Title: Uncharacterized protein Rv2229c (Rv2229c), Mycobacterium tuberculosis

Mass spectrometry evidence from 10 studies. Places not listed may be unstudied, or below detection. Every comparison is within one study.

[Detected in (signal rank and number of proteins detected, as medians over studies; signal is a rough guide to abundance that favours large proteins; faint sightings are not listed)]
  cultured cells; rank 720 of 2100 (10 studies, middle half 540 to 930)

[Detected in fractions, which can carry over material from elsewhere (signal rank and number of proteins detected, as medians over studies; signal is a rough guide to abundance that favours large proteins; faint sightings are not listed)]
  cultured cells, culture medium; rank 200 of 780 (1 study)

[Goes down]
  DETA/NO (20 h) vs untreated — Mycobacterium tuberculosis H37Rv cultured in Middlebrook 7H9 broth — 2.7x (n=3)